Pex1 (Peroxisomal ATPase PEX1) in Mus musculus [Q5BL07]

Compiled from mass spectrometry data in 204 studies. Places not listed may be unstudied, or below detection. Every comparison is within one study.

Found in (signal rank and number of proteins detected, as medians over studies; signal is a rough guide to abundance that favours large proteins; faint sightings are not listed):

- subcutaneous adipose tissue: no. 550 of 8700 (1 study)
- femur: no. 720 of 6200 (1 study)
- calvaria: no. 630 of 4600 (1 study)
- forearm bone: no. 760 of 6400 (1 study)
- visceral adipose tissue: no. 800 of 6300 (2 studies, 720 to 880)
- pelvis: no. 800 of 6100 (1 study)
- MH22a cells: no. 1200 of 6300 (1 study)
- quadriceps muscle: no. 1200 of 4000 (1 study)
- full-grown oocytes: no. 1400 of 4200 (1 study)
- hepatocytes: no. 1800 of 6600 (3 studies, 950 to 1900)
- spermatocytes: no. 2100 of 7000 (1 study)
- B cells: no. 2200 of 7500 (1 study)
- late 2-cell embryo: no. 1900 of 5200 (2 studies, 1700 to 2100)
- mini-oocytes: no. 2100 of 6000 (1 study)
- liver: no. 1900 of 5100 (72 studies, middle half 1500 to 2500)
- late 1-cell embryo: no. 2000 of 5200 (2 studies, 1900 to 2000)
- MII oocytes: no. 2000 of 5200 (2 studies, 1900 to 2100)
- 2-cell embryo: no. 1400 of 2200 (1 study)
- intestine: no. 2100 of 4500 (1 study)
- colon epithelium (Mus musculus with Citrobacter rodentium): no. 2600 of 6300 (1 study)
- 1-cell embryo: no. 1600 of 2500 (1 study)
- spermatogonia: no. 2500 of 5900 (2 studies, 2100 to 2900)
- podocytes: no. 2800 of 7400 (1 study)
- primary neurons: no. 3200 of 9200 (1 study)
- primary hepatocytes: no. 2300 of 4900 (2 studies, 2200 to 2500)
- glomeruli: no. 3300 of 9700 (1 study)
- mammary tumor cells: no. 1800 of 2700 (1 study)
- Th2 cells: no. 2900 of 7200 (2 studies, 2600 to 3200)
- kidney medullary cells: no. 2400 of 4200 (1 study)
- cortical GFP-negative cells: no. 2500 of 4700 (1 study)
- cortical neurons: no. 3400 of 8600 (1 study)
- round spermatids: no. 3100 of 7000 (1 study)
- MIN6 cells: no. 3400 of 8300 (1 study)
- oocytes: no. 2300 of 3600 (2 studies, 2100 to 2400)
- heart: no. 2900 of 5900 (3 studies, 2600 to 3900)
- IMG microglial cells: no. 3400 of 7700 (2 studies, 1800 to 4900)
- Th17 cells: no. 3000 of 6000 (1 study)
- glomerulus: no. 3300 of 7200 (2 studies, 1500 to 5100)
- cortical neurons (Mus musculus with West Nile virus): no. 2700 of 4800 (1 study)
- heart left ventricle: no. 2800 of 5100 (1 study)
- mIMCD3 cells: no. 2900 of 5400 (1 study)
- kidney: no. 3200 of 6300 (14 studies, middle half 2300 to 3600)
- sperm: no. 2800 of 4700 (2 studies, 2400 to 3100)
- kidney tubules: no. 3100 of 6100 (2 studies, 2300 to 3900)
- striatum: no. 3700 of 8300 (2 studies, 3500 to 3900)
- lung: no. 4000 of 9700 (1 study)
- cerebral cortex: no. 3700 of 7900 (2 studies, 2400 to 4900)
- hypothalamus: no. 3300 of 6300 (1 study)
- embryonic fibroblasts: no. 3500 of 6900 (3 studies, 370 to 4700)
- testis: no. 3700 of 7800 (4 studies, 2600 to 5000)
- pancreatic islets: no. 4000 of 8500 (2 studies)
- Paneth cells (Mus musculus with Salmonella enterica): no. 2900 of 4600 (1 study)
- ovary: no. 3400 of 5900 (1 study)
- stomach: no. 3900 of 7700 (1 study)
- lymph node T cells: no. 3700 of 7000 (1 study)
- Paneth cells: no. 3000 of 4600 (1 study)
- colon epithelial cells: no. 3800 of 7300 (2 studies, 3100 to 4600)
- gonadal adipose tissue: no. 3700 of 6400 (1 study)
- blood progenitor cells: no. 4200 of 8300 (1 study)
- brain: no. 4100 of 7700 (6 studies, 1800 to 5300)
- bone marrow-derived macrophages: no. 4200 of 7800 (3 studies, 2700 to 5100)
- CD8+ T cells: no. 4100 of 7300 (2 studies, 3400 to 4800)
- embryonic stem cells: no. 3800 of 6400 (11 studies, middle half 2800 to 4300)
- ML-1 cells: no. 4000 of 7000 (1 study)
- B16-F10 cells: no. 4200 of 7400 (1 study)
- adipose tissue: no. 4100 of 6500 (1 study)
- hippocampal neurons: no. 4300 of 7300 (2 studies, 4000 to 4700)
- Neuro-2a cells: no. 4300 of 7200 (2 studies, 4100 to 4500)
- hepatoma cells: no. 4800 of 8600 (1 study)
- lung fibroblasts: no. 4400 of 7100 (1 study)
- NSC-34 cells: no. 4200 of 6300 (1 study)
- pluripotent stem cells: no. 4400 of 7000 (1 study)
- hippocampus: no. 4600 of 7600 (2 studies, 4500 to 4800)
- cytotoxic T cells: no. 4400 of 6800 (2 studies)
- thalamus: no. 5000 of 8800 (1 study)
- subcutaneous white adipose tissue: no. 4200 of 6100 (1 study)
- C2C12 cells: no. 4800 of 7200 (1 study)
- jejunum: no. 4900 of 7600 (2 studies, 3700 to 6100)
- hematopoietic progenitor cells: no. 4600 of 6600 (1 study)
- BV-2 cells: no. 5100 of 8100 (1 study)
- T cells: no. 5000 of 7400 (1 study)
- forebrain: no. 5200 of 7600 (1 study)
- fibroblasts: no. 5400 of 7900 (1 study)

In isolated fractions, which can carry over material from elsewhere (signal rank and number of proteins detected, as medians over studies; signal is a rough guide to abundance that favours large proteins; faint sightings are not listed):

- primary hepatocytes, insoluble fraction: no. 520 of 2200 (1 study)
- liver, nuclear extract: no. 1600 of 6500 (1 study)
- liver, cytoplasm: no. 1700 of 6600 (1 study)
- hippocampus, synaptosomes: no. 2100 of 8100 (1 study)
- cerebral cortex, synaptoneurosomes: no. 2200 of 8600 (1 study)
- cerebral cortex, cytosol: no. 2200 of 8200 (1 study)
- cerebral cortex, synaptosomes: no. 2300 of 8100 (1 study)
- hippocampus, cytosol: no. 2200 of 7800 (1 study)
- bone marrow, membranes: no. 2500 of 8900 (1 study)

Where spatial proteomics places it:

- peroxisome: kidney, liver, E14TG2a cells

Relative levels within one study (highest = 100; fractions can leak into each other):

- liver 100, kidney 83, brain 39
- liver 100, kidney 89, brain 38
- fractions of neural stem cells: nucleus 100, whole 37, cytosol 24

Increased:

- activated vs naive — primary B cells from mouse lymph nodes — 2.3-fold (n=3)
- anti-CD40 + IL-4 (40 h) vs naive — B cells purified from lymph nodes of adult C57BL/6 mice — 3.5-fold (n=3)
- anti-IgM + anti-CD40 + IL-4 (40 h) vs naive — B cells purified from lymph nodes of adult C57BL/6 mice — 2.9-fold (n=3)
- anti-IgM + IL-4 (40 h) vs naive — B cells purified from lymph nodes of adult C57BL/6 mice — 3.9-fold (n=3)
- CD3/CD28 stimulation for 48 h vs not stimulated, Foxk1 knockout — CD8+ T cells from wild-type mice — 1.9-fold (n=4)
- DSS colitis day 10 vs healthy — decellularized extracellular matrix of colon from mice — 2-fold (n=5)
- wild-type C. rodentium-attached cells (6 dpi) vs uninfected — EpCAM+ colonic epithelial cells sorted from distal colon of C57BL/6 mice — 1.4-fold (n=3)
- CRM12 C. rodentium-attached cells (6 dpi) vs uninfected — EpCAM+ colonic epithelial cells sorted from distal colon of C57BL/6 mice — 1.4-fold (n=3)
- Elp3 knockout vs control, both with 50 nM rapamycin — mouse EPP2 pancreatic cancer cells with doxycycline-induced Cas9 — 1.7-fold (n=5)
- 50 nM rapamycin (40 h) vs DMSO in Elp3 knockout cells — mouse EPP2 pancreatic cancer cells with doxycycline-induced Cas9 — 1.6-fold (n=5)
- wild-type Citrobacter rodentium infection vs uninfected — intestinal epithelial cells isolated from the colon of mice — 1.6-fold (n=2)
- differentiated enterocyte-like state (Wnt inhibition with IWP-2) vs crypt-like state (Wnt stimulation with CHIR99021) — mini-gut organoids grown from mouse Lgr5+ intestinal stem cells in Matrigel — 1.6-fold (n=3)
- differentiated (Wnt inhibition, IWP-2) vs crypt-like (Wnt stimulation, CHIR99021) — mini-gut organoids grown in Matrigel from mouse Lgr5+ intestinal stem cells — 1.6-fold (n=3)
- 4 weeks vs 1 week of age — kidney of C57BL/6J mice — 1.8-fold (n=10)
- DEN-induced tumor vs nontumor tissue of DEN-treated mice — mitochondria isolated from liver of adult C3H/HeJ mice — 2.6-fold (n=9)
- lanifibranor (30 mg/kg, 21 days) vs vehicle — liver of female Lal-/- (lysosomal acid lipase-deficient) mice — 1.9-fold (n=4)
- hepatocyte Atg7 knockout with p62 S351A vs control — cytoplasmic fraction of livers from 3-month-old C57BL/6 mice — 1.6-fold
- postnatal day 5 vs day 2 — oocytes isolated from mouse ovaries — 3.5-fold (n=6)
- beta-cell Vps41 knockout vs floxed control — pancreatic islets of female mice — 2.7-fold (n=3)
- 24 h 2D culture of primary hepatocytes vs whole liver — primary hepatocytes isolated from liver of adult male C57BL/6NTac mice and 2D-cultured vs liver of adult male C57BL/6NTac mice — 3.3-fold (n=8)
- cold (5 °C) vs thermoneutral (30 °C), 3 weeks — subcutaneous white adipose tissue of male C57BL/6J mice — 1.6-fold (n=5)

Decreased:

- Myc knockout vs control — splenic follicular B cells from mice, sorted and activated in culture with anti-IgM and IL-4 for 24 h — 1.8-fold (n=3)
- 48 h of epiblast-like cell induction vs untreated — mouse embryonic stem cells (E14TG2a) differentiated towards epiblast-like cells — 2.1-fold (n=4)
- 72 h of epiblast-like cell induction vs untreated — mouse embryonic stem cells (E14TG2a) differentiated towards epiblast-like cells — 2.3-fold (n=4)
- serum/LIF steady state vs 2iL ground state — mouse E14Tg2a embryonic stem cells — 1.7-fold (n=3)
- 48 h vs 0 h — mouse embryonic stem cell-derived gastruloids — 1.7-fold (n=3)
- 120 h vs 0 h — mouse embryonic stem cell-derived gastruloids — 1.7-fold (n=3)
- AAV wild-type Rbm20 vs PBS, in wild-type mice — hearts of mice — 1.7-fold (n=4)
- liver-specific Lonp1 knockout vs wild type — liver of mice — 1.6-fold (n=3)
- 4F mini-oocytes (day 21) vs in vivo fully grown oocytes — oocyte-like cells (mini-oocytes) induced in culture from mouse embryonic stem cells vs fully grown oocytes collected from ovaries of mice — 1.5-fold (n=3)
- 8F mini-oocytes (day 21) vs in vivo fully grown oocytes — oocyte-like cells (mini-oocytes) induced in culture from mouse embryonic stem cells vs fully grown oocytes collected from ovaries of mice — 1.6-fold (n=3)

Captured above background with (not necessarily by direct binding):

- RACK2 pull-down vs beads without RACK2, both with 10 uM KIKIC peptide — pull-downs with avidin beads from mouse liver lysate — 2.3-fold (n=2)
- 5' triphosphate dsRNA vs 5' hydroxyl dsRNA — nucleic acid affinity pull-downs from lysates of mouse RAW 264.7 macrophages — quantified only in dsRNA-PPP (n=4)

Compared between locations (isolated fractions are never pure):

- kidney vs brain — Mus musculus — 2.1-fold higher (n=2)
- kidney vs brain — Mus musculus — 2.3-fold higher (n=2)
- kidney vs liver, ZT4 — Mus musculus nuclear extract — 2.4-fold lower (n=3)
- lobule layer 8 vs lobule layer 1 — hepatocytes sorted by CD73 and E-cadherin from mouse liver — 1.8-fold lower (n=5)
- liver vs brain — Mus musculus — 2.6-fold higher (n=2)
- lung vs liver, ZT7 — Mus musculus nuclear extract — 11-fold lower (n=3)
- lung vs liver, ZT10 — Mus musculus nuclear extract — 9.9-fold lower (n=3)
- nucleus vs whole cell input — mouse neural stem cells — 2.7-fold higher (n=4)
- nucleus vs cytosol — mouse neural stem cells — 4.2-fold higher (n=4)

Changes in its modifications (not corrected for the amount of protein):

- S1182 phosphorylation (Q5BL07): EPO vs untreated, wild-type JAK2 — mouse Ba/F3 pro-B cells expressing JAK2 — 1.5-fold higher (n=4)
- S1182 phosphorylation (Q5BL07): ruxolitinib and EPO vs EPO alone, wild-type JAK2 — mouse Ba/F3 pro-B cells expressing JAK2 — 1.8-fold lower (n=4)
- S1182 phosphorylation (Q5BL07): long-acting glucagon analogue vs vehicle, chow diet — liver of mice — 1.8-fold higher (n=4)
- S1182 phosphorylation (Q5BL07): p38a deletion (4-hydroxytamoxifen) vs ethanol vehicle — mouse mammary tumour cells with a conditional p38a (Mapk14) allele, SILAC-labelled cultures, phosphopeptide-enriched — 1.7-fold lower (n=7)
- S1210 phosphorylation (Q5BL07): JAK2 V617F vs wild-type JAK2, both untreated — mouse Ba/F3 pro-B cells expressing JAK2 — quantified only in WT untreated (n=4)
- S1210 phosphorylation (Q5BL07): Ybx1 shRNA knockdown vs non-targeting shRNA — mouse Ba/F3 pro-B cells expressing JAK2 V617F — 1.6-fold lower (n=4)
- S1210 phosphorylation (Q5BL07): 30 min of epiblast-like cell induction vs untreated — mouse embryonic stem cells (E14TG2a) differentiated towards epiblast-like cells — quantified only in 30 min (n=4)
- S1210 phosphorylation (Q5BL07): 4OHT induction of cRAF-ErT2 (2 h) vs non-induced, both with DMSO — Erk1-knockout, Erk2-null mouse embryonic stem cells expressing analogue-sensitive Erk2 Q103A and inducible cRAF-ErT2 — 3.9-fold higher (n=3)
- S1210 phosphorylation (Q5BL07): 1-NM-PP1 vs DMSO pretreatment, both with 4OHT induction — Erk1-knockout, Erk2-null mouse embryonic stem cells expressing analogue-sensitive Erk2 Q103A and inducible cRAF-ErT2 — 3.1-fold lower (n=3)
- S1212 phosphorylation (Q5BL07): dexamethasone vs untreated, both insulin-stimulated — mouse 3T3-L1 adipocytes differentiated in culture — 2-fold lower (n=4)
- S1212 phosphorylation (Q5BL07): TNF vs untreated, both insulin-stimulated — mouse 3T3-L1 adipocytes differentiated in culture — 1.8-fold lower (n=4)
- S1212 phosphorylation (Q5BL07): dexamethasone vs untreated, both unstimulated — mouse 3T3-L1 adipocytes differentiated in culture — 2.1-fold lower (n=4)
- S1212 phosphorylation (Q5BL07): TNF vs untreated, both unstimulated — mouse 3T3-L1 adipocytes differentiated in culture — 2.2-fold lower (n=4)
- S1212 phosphorylation (Q5BL07): ruxolitinib and EPO vs EPO alone, wild-type JAK2 — mouse Ba/F3 pro-B cells expressing JAK2 — 1.5-fold higher (n=4)
- S1212 phosphorylation (Q5BL07): long-acting glucagon analogue vs vehicle, chow diet — liver of mice — 1.6-fold higher (n=4)
- S1217 phosphorylation (Q5BL07): 4OHT induction of cRAF-ErT2 (2 h) vs non-induced, both with DMSO — Erk1-knockout, Erk2-null mouse embryonic stem cells expressing analogue-sensitive Erk2 Q103A and inducible cRAF-ErT2 — 4.2-fold higher (n=3)
- S1217 phosphorylation (Q5BL07): 1-NM-PP1 vs DMSO pretreatment, both with 4OHT induction — Erk1-knockout, Erk2-null mouse embryonic stem cells expressing analogue-sensitive Erk2 Q103A and inducible cRAF-ErT2 — 3.9-fold lower (n=3)